Sec11a, Signal peptidase complex catalytic subunit SEC11A, Rattus norvegicus

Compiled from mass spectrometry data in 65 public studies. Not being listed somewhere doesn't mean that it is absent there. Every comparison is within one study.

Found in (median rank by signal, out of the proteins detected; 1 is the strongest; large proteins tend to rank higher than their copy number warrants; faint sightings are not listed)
* R28 cells | rank 640 of 4200 (1 study)
* prostate | rank 680 of 3900 (1 study)
* NR8383 macrophages | rank 420 of 1300 (1 study)
* INS-1E cells | rank 950 of 6300 (2 studies, 460 to 1400)
* NR8383 cells | rank 850 of 3700 (2 studies, 380 to 1300)
* atrial cardiomyocytes | rank 950 of 4400 (1 study)
* INS-1 832/13 cells | rank 830 of 3200 (1 study)
* C6 cells | rank 540 of 1300 (1 study)
* cultured neuronal cells | rank 1200 of 6300 (1 study)
* submandibular gland | rank 1100 of 4700 (1 study)
* RCS cells | rank 960 of 3400 (1 study)
* lung | rank 1200 of 5100 (3 studies, 560 to 2700)
* oligodendrocyte precursor cells | rank 1000 of 3400 (1 study)
* astrocytes | rank 1100 of 3700 (1 study)
* bone marrow mesenchymal stromal cells | rank 1600 of 7300 (1 study)
* primary hepatocytes | rank 910 of 2200 (1 study)
* glomerulus | rank 1600 of 6200 (1 study)
* INS-1 cells | rank 1500 of 5000 (1 study)
* biotube graft | rank 900 of 1600 (1 study)
* spinal cord | rank 1800 of 5500 (4 studies, 1500 to 3800)
* cardiac fibroblasts | rank 1300 of 2800 (1 study)
* cortical neurons | rank 1400 of 3300 (2 studies, 860 to 2000)
* trigeminal ganglion | rank 1700 of 4800 (1 study)
* liver | rank 1400 of 3200 (10 studies, middle half 1000 to 1500)
* cardiomyocyte-neuron co-culture | rank 1300 of 2500 (1 study)
* frontal cortex | rank 1900 of 4800 (1 study)
* primitive heart tube | rank 2300 of 7100 (1 study)
* heart primordium | rank 2300 of 7200 (1 study)
* kidney tubules | rank 2100 of 5900 (1 study)
* kidney | rank 2000 of 5100 (2 studies, 2000 to 2100)
* spleen | rank 1500 of 2600 (1 study)
* Sertoli cells | rank 2000 of 4400 (1 study)
* heart ventricle | rank 1400 of 2100 (1 study)
* cardiomyocytes | rank 1700 of 3000 (1 study)
* testis | rank 1700 of 3100 (3 studies, 1200 to 3100)
* heart left ventricle | rank 2000 of 3900 (1 study)
* thymus | rank 2000 of 3800 (1 study)
* cerebral cortex | rank 2200 of 3900 (1 study)
* neurointermediate lobe of pituitary | rank 3200 of 7400 (2 studies, 2700 to 3600)
* left ventricle | rank 2700 of 5400 (1 study)
* heart | rank 2800 of 5400 (4 studies, 2400 to 3000)
* hippocampus | rank 2900 of 5600 (5 studies, 2500 to 3300)
* left atrium | rank 2900 of 5600 (1 study)
* lateral septum | rank 2400 of 3800 (1 study)
* right atrium | rank 3100 of 5700 (1 study)
* spermatocytes | rank 2900 of 4300 (1 study)
* right ventricle | rank 3600 of 5300 (1 study)

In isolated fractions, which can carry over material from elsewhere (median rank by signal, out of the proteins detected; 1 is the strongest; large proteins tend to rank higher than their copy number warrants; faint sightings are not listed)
* INS-1E cells, membranes | rank 220 of 9300 (1 study)
* L6 myoblasts, membranes | rank 460 of 6200 (1 study)
* INS-1E cells, nucleus | rank 920 of 9300 (1 study)
* liver, microsomes | rank 770 of 5400 (1 study)

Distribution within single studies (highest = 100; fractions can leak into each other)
* microvascular fragment spheroids 100, angiotumoroids 89, tumor cell spheroids 46
* fractions of INS-1E cells: membranes 100, whole 42, nucleus 29, cytoplasm 1

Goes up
* angiotumoroid (tumor cells plus microvascular fragments) vs tumor cell spheroid [angiotumoroids of primary rat breast tumor cells co-cultured with adipose-derived microvascular fragments in low-attachment culture vs spheroids of primary rat breast tumor cells grown in low-attachment culture]: 1.9-fold (n=4)
* MCAO with 14 days reperfusion vs sham [right cerebral cortex of adult rats]: 1.6-fold (n=4)
* pregnancy (day 18 of gestation) vs non-pregnant [liver of adult female Wistar rats]: 1.7-fold (n=7)

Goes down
* TNBS-induced ulcerative colitis vs untreated control [colon tissue of rats]: 1.6-fold (n=3)
* 3 days of differentiation vs undifferentiated myoblasts [membrane-enriched fraction of rat L6 myoblast cell line differentiated into myotubes]: 1.6-fold (n=3)
* 7-day myotubes vs undifferentiated myoblasts [membrane-enriched fraction of rat L6 myoblast cell line differentiated into myotubes]: 1.9-fold (n=3)

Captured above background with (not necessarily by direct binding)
* UV crosslinking vs no UV, after pacSph labelling [streptavidin pull-downs of pacSph-labelled sphingolipid-protein complexes from Sgpl1-knockout rat Ins1E cells]: 12-fold (n=4, technical repeats)

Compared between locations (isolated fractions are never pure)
* cardiac fibroblasts vs cardiomyocytes [Rattus norvegicus]: 1.6-fold higher (n=3)
* cytoplasm vs total lysate [Rattus norvegicus INS-1E cells]: 75-fold lower (n=3)
* membrane fraction vs total lysate [Rattus norvegicus INS-1E cells]: 1.9-fold higher (n=3)
* nucleus vs total lysate [Rattus norvegicus INS-1E cells]: 1.5-fold lower (n=3)
* kidney vs lung [Rattus norvegicus]: 2.6-fold lower (n=8, technical repeats)